# PDZ and LIM domain 5 (PDLIM5), Macaca fascicularis [A0A2K5UPU4]

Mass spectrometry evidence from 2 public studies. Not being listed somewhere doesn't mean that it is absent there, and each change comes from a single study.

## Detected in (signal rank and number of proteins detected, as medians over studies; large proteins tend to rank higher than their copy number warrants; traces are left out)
liver — no. 1100 of 4300 (1 study)
spinal cord — no. 2200 of 5200 (1 study)
cerebral cortex — no. 2900 of 5300 (1 study)